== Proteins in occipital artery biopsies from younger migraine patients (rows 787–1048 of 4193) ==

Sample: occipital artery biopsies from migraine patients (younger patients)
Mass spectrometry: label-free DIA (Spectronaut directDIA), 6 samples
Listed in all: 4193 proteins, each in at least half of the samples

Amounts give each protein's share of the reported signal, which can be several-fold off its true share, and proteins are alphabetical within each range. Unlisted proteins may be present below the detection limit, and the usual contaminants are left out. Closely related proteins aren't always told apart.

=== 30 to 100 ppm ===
Ig-like domain-containing protein (A0A0J9YY99)
Actin-related protein 2/3 complex subunit 1A (A0A1W2PNV4)
ATP-binding cassette sub-family B member 10, mitochondrial (ABCB10)
ATP-binding cassette sub-family B member 6 (ABCB6)
Iron-sulfur clusters transporter ABCB7, mitochondrial (ABCB7)
Complex I assembly factor ACAD9, mitochondrial (ACAD9)
Acyl-coenzyme A thioesterase 13 (ACOT13)
Alpha-centractin (ACTR1A)
Disintegrin and metalloproteinase domain-containing protein 10 (ADAM10)
A disintegrin and metalloproteinase with thrombospondin motifs 5 (ADAMTS5)
Alpha-adducin (ADD1)
Glycogen debranching enzyme (AGL)
Adenosylhomocysteinase (AHCY)
Aldo-keto reductase family 1 member B1 (AKR1B1)
Anoctamin-6 (ANO6)
Annexin A3 (ANXA3)
AP-2 complex subunit beta (AP2B1)
AP-2 complex subunit mu (AP2M1)
Apolipoprotein A-IV (APOA4)
Adenine phosphoribosyltransferase (APRT)
ADP-ribosylation factor 4 (ARF4)
Actin-related protein 2/3 complex subunit 5-like protein (ARPC5L)
Aspartyl/asparaginyl beta-hydroxylase (ASPH)
Asporin (ASPN)
V-type proton ATPase 116 kDa subunit a 1 (ATP6V0A1)
Beta-2-microglobulin (B2M)
cDNA FLJ60124, highly similar to Mitochondrial dicarboxylate carrier (B4DLN1)
Branched-chain alpha-ketoacid dehydrogenase kinase (BCKDK)
Biglycan (BGN)
Bisphosphoglycerate mutase (BPGM)
Bactericidal permeability-increasing protein (BPI)
Bone marrow stromal antigen 2 (BST2)
C4b-binding protein alpha chain (C4BPA)
Probable cysteine--tRNA ligase, mitochondrial (CARS2)
Caveolae-associated protein 2 (CAVIN2)
Carbonyl reductase [NADPH] 1 (CBR1)
T-complex protein 1 subunit zeta (CCT6A)
CD44 antigen (CD44)
CD82 antigen (CD82)
CDP-diacylglycerol--inositol 3-phosphatidyltransferase (CDIPT)
Cofilin-1 (CFL1)
MICOS complex subunit MIC19 (CHCHD3)
Charged multivesicular body protein 1a (CHMP1A)
Charged multivesicular body protein 2a (CHMP2A)
Calcineurin B homologous protein 1 (CHP1)
ATP-dependent Clp protease proteolytic subunit, mitochondrial (CLPP)
Cytosolic non-specific dipeptidase (CNDP2)
Collagen alpha-1(XII) chain (COL12A1)
Collagen alpha-2(VIII) chain (COL8A2)
Procollagen galactosyltransferase 1 (COLGALT1)
Coronin-1A (CORO1A)
Cytochrome c oxidase subunit 7A2-like, mitochondrial (COX7A2L)
Carboxypeptidase Q (CPQ)
Cysteine-rich protein 2 (CRIP2)
Chondroitin sulfate proteoglycan 4 (CSPG4)
Cytochrome b5 type B (CYB5B)
Dystroglycan 1 (DAG1)
N(G),N(G)-dimethylarginine dimethylaminohydrolase 1 (DDAH1)
Dihydroorotate dehydrogenase (quinone), mitochondrial (DHODH)
Dehydrogenase/reductase SDR family member 4 (DHRS4)
Dystrophin (DMD)
Mitochondrial import inner membrane translocase subunit TIM14 (DNAJC19)
Dynamin-1-like protein (DNM1L)
Aspartyl aminopeptidase (DNPEP)
Dolichol-phosphate mannosyltransferase subunit 1 (DPM1)
Deoxyuridine 5'-triphosphate nucleotidohydrolase, mitochondrial (DUT)
Ethylmalonyl-CoA decarboxylase (ECHDC1)
Elongation factor 2 (EEF2)
EH domain-containing protein 3 (EHD3)
Mammalian ependymin-related protein 1 (EPDR1)
Eosinophil peroxidase (EPX)
Endothelial cell-selective adhesion molecule (ESAM)
Extended synaptotagmin-1 (ESYT1)
Extended synaptotagmin-2 (ESYT2)
Prothrombin (F2)
Protein FAM234A (FAM234A)
Fibulin-2 (FBLN2)
NADPH:adrenodoxin oxidoreductase, mitochondrial (FDXR)
Ferrochelatase, mitochondrial (FECH)
Peptidyl-prolyl cis-trans isomerase FKBP1A (FKBP1A)
Protein FMC1 homolog (FMC1)
Fibromodulin (FMOD)
Frataxin, mitochondrial (FXN)
Frizzled-7 (FZD7)
Glucose-6-phosphate 1-dehydrogenase (G6PD)
Large ribosomal subunit protein mL64 (GADD45GIP1)
Rab GDP dissociation inhibitor alpha (GDI1)
ATPase GET3 (GET3)
Elongation factor G, mitochondrial (GFM1)
Glutathione hydrolase 5 proenzyme (GGT5)
Glycerol kinase (GK)
Lactoylglutathione lyase (GLO1)
Glyoxalase domain-containing protein 4 (GLOD4)
Guanine nucleotide-binding protein G(z) subunit alpha (GNAZ)
Glypican-6 (GPC6)
Glutathione S-transferase Mu 2 (GSTM2)
Maleylacetoacetate isomerase (GSTZ1)
Beta-glucuronidase (GUSB)
GDH/6PGL endoplasmic bifunctional protein (H6PD)
Histidine--tRNA ligase, cytoplasmic (HARS1)
Beta-hexosaminidase subunit beta (HEXB)
HLA class II histocompatibility antigen, DQ alpha 1 chain (HLA-DQA1)
HLA class II histocompatibility antigen, DRB1 beta chain (HLA-DRB1)
High mobility group protein B2 (HMGB2)
Hypoxanthine-guanine phosphoribosyltransferase (HPRT1)
Heparanase (HPSE)
Hemopexin (HPX)
Histidine-rich glycoprotein (HRG)
Heat shock 70 kDa protein 4 (HSPA4)
Isocitrate dehydrogenase [NAD] subunit beta, mitochondrial (IDH3B)
Isocitrate dehydrogenase [NAD] subunit gamma, mitochondrial (IDH3G)
Immunoglobulin heavy variable 3-7 (IGHV3-7)
Inositol polyphosphate-5-phosphatase A (INPP5A)
Ras GTPase-activating-like protein IQGAP2 (IQGAP2)
Inter-alpha-trypsin inhibitor heavy chain H4 (ITIH4)
Alpha-ketoglutarate dehydrogenase component 4 (KGD4)
Kinesin-1 heavy chain (KIF5B)
Importin subunit beta-1 (KPNB1)
GTPase KRas (KRAS)
Galectin-3 (LGALS3)
Lysophosphatidylcholine acyltransferase 2 (LPCAT2)
Lanosterol synthase (LSS)
Latexin (LXN)
Tyrosine-protein kinase Lyn (LYN)
Acyl-protein thioesterase 1 (LYPLA1)
Lysophospholipase-like protein 1 (LYPLAL1)
Cation-dependent mannose-6-phosphate receptor (M6PR)
ADP-ribose glycohydrolase MACROD1 (MACROD1)
Microtubule-associated protein 1B (MAP1B)
Methylcrotonoyl-CoA carboxylase subunit alpha, mitochondrial (MCCC1)
Methylcrotonoyl-CoA carboxylase beta chain, mitochondrial (MCCC2)
Methylmalonyl-CoA epimerase, mitochondrial (MCEE)
Enoyl-[acyl-carrier-protein] reductase, mitochondrial (MECR)
LRP chaperone MESD (MESD)
Microfibrillar-associated protein 5 (MFAP5)
MICOS complex subunit MIC13 (MICOS13)
Matrix metalloproteinase-14 (MMP14)
Multimerin-1 (MMRN1)
Mitochondrial pyruvate carrier 2 (MPC2)
3-mercaptopyruvate sulfurtransferase (MPST)
Mas-related G-protein coupled receptor member F (MRGPRF)
Large ribosomal subunit protein uL13m (MRPL13)
Large ribosomal subunit protein uL15m (MRPL15)
Large ribosomal subunit protein mL38 (MRPL38)
Large ribosomal subunit protein mL41 (MRPL41)
Large ribosomal subunit protein mL45 (MRPL45)
Small ribosomal subunit protein uS2m (MRPS2)
Small ribosomal subunit protein mS22 (MRPS22)
Small ribosomal subunit protein mS23 (MRPS23)
Methionine-R-sulfoxide reductase B3 (MSRB3)
NADH-ubiquinone oxidoreductase chain 2 (MT-ND2)
Mitochondrial carrier homolog 1 (MTCH1)
Metaxin-1 (MTX1)
Major vault protein (MVP)
Myeloid-derived growth factor (MYDGF)
Unconventional myosin-Ib (MYO1B)
Unconventional myosin-Id (MYO1D)
N-acetyl-D-glucosamine kinase (NAGK)
NAD(P)H-hydrate epimerase (NAXE)
Nck-associated protein 1-like (NCKAP1L)
NADH dehydrogenase [ubiquinone] 1 alpha subcomplex subunit 12 (NDUFA12)
NADH dehydrogenase [ubiquinone] 1 alpha subcomplex subunit 3 (NDUFA3)
NADH dehydrogenase [ubiquinone] 1 alpha subcomplex subunit 6 (NDUFA6)
NADH dehydrogenase [ubiquinone] 1 beta subcomplex subunit 5, mitochondrial (NDUFB5)
NFU1 iron-sulfur cluster scaffold homolog, mitochondrial (NFU1)
Deaminated glutathione amidase (NIT1)
Omega-amidase NIT2 (NIT2)
Neurogenic locus notch homolog protein 3 (NOTCH3)
Nephronectin (NPNT)
5'-nucleotidase domain-containing protein 3 (NT5DC3)
Iron-sulfur cluster transfer protein NUBPL (NUBPL)
Obg-like ATPase 1 (OLA1)
Alpha-1-acid glycoprotein 1 (ORM1)
Protein kinase C and casein kinase substrate in neurons protein 2 (PACSIN2)
Platelet-activating factor acetylhydrolase IB subunit beta (PAFAH1B1)
Platelet-activating factor acetylhydrolase IB subunit alpha2 (PAFAH1B2)
Palladin (PALLD)
Probable proline--tRNA ligase, mitochondrial (PARS2)
Pterin-4-alpha-carbinolamine dehydratase 2 (PCBD2)
Poly(rC)-binding protein 1 (PCBP1)
Protein-L-isoaspartate(D-aspartate) O-methyltransferase (PCMT1)
Prenylcysteine oxidase 1-like (PCYOX1L)
Programmed cell death 6-interacting protein (PDCD6IP)
Platelet-derived growth factor receptor beta (PDGFRB)
Pyruvate dehydrogenase protein X component, mitochondrial (PDHX)
Protein disulfide-isomerase A5 (PDIA5)
Phosphatidylethanolamine-binding protein 1 (PEBP1)
ATP-dependent 6-phosphofructokinase, liver type (PFKL)
ATP-dependent 6-phosphofructokinase, muscle type (PFKM)
Cytosolic phospholipase A2 (PLA2G4A)
Plasminogen (PLG)
Phospholipid scramblase 1 (PLSCR1)
Mitochondrial-processing peptidase subunit alpha (PMPCA)
Polyribonucleotide nucleotidyltransferase 1, mitochondrial (PNPT1)
Protein phosphatase 3 catalytic subunit alpha (PPP3CA)
Prosaposin (PSAP)
Proteasome subunit alpha type-3 (PSMA3)
Proteasome subunit beta type-6 (PSMB6)
Transcriptional activator protein Pur-alpha (PURA)
Dihydropteridine reductase (QDPR)
Ras-related protein Rab-14 (RAB14)
Ras-related protein Rab-18 (RAB18)
Ras-related protein Rab-5B (RAB5B)
Ras GTPase-activating protein 3 (RASA3)
Transforming protein RhoA (RHOA)
2-iminobutanoate/2-iminopropanoate deaminase (RIDA)
Ribonuclease inhibitor (RNH1)
Protein XRP2 (RP2)
Large ribosomal subunit protein uL11 (RPL12)
Large ribosomal subunit protein eL15 (RPL15)
Small ribosomal subunit protein uS9 (RPS16)
Small ribosomal subunit protein uS3 (RPS3)
Small ribosomal subunit protein eS4, X isoform (RPS4X)
Protein S100-A6 (S100A6)
Serine--tRNA ligase, mitochondrial (SARS2)
Septin-2 (SEPTIN2)
Septin-7 (SEPTIN7)
Septin-9 (SEPTIN9)
Leukocyte elastase inhibitor (SERPINB1)
Beta-sarcoglycan (SGCB)
Delta-sarcoglycan (SGCD)
Gamma-sarcoglycan (SGCG)
Adapter SH3BGRL (SH3BGRL)
Urea transporter 1 (SLC14A1)
Equilibrative nucleoside transporter 1 (SLC29A1)
Equilibrative nucleobase transporter 1 (SLC43A3)
Sarcolemmal membrane-associated protein (SLMAP)
Synaptosomal-associated protein 23 (SNAP23)
Gamma-synuclein (SNCG)
Sushi repeat-containing protein SRPX (SRPX)
Serine/arginine-rich splicing factor 1 (SRSF1)
Sarcospan (SSPN)
Stromal interaction molecule 1 (STIM1)
Dolichyl-diphosphooligosaccharide--protein glycosyltransferase subunit STT3B (STT3B)
Syntaxin-binding protein 2 (STXBP2)
Syntaxin-binding protein 3 (STXBP3)
Inactive C-alpha-formylglycine-generating enzyme 2 (SUMF2)
Sulfite oxidase, mitochondrial (SUOX)
ATP-dependent RNA helicase SUPV3L1, mitochondrial (SUPV3L1)
Transaldolase (TALDO1)
T-complex protein 1 subunit alpha (TCP1)
Transforming growth factor beta-1 proprotein (TGFB1)
Protein THEM6 (THEM6)
Mitochondrial import inner membrane translocase subunit TIM50 (TIMM50)
Mitochondrial import inner membrane translocase subunit Tim9 (TIMM9)
Transmembrane protein 256 (TMEM256)
Cell cycle control protein 50A (TMEM30A)
Transmembrane protein 40 (TMEM40)
Mechanosensitive cation channel TMEM63A (TMEM63A)
Thiol S-methyltransferase TMT1A (TMT1A)
Tumor necrosis factor ligand superfamily member 12 (TNFSF12)
Titin (TTN)
Ubiquitin-conjugating enzyme E2 N (UBE2N)
Ubiquitin-conjugating enzyme E2 variant 1 (UBE2V1/UBE2V2)
Ubiquinol-cytochrome-c reductase complex assembly factor 3 (UQCC3)
Cytochrome b-c1 complex subunit 8 (UQCRQ)
Ubiquitin carboxyl-terminal hydrolase 5 (USP5)
Vesicle-associated membrane protein 2 (VAMP2)
Vacuolar protein sorting-associated protein 35 (VPS35)
Vacuolar protein sorting-associated protein 45 (VPS45)
WW domain-binding protein 2 (WBP2)
Tyrosine--tRNA ligase, mitochondrial (YARS2)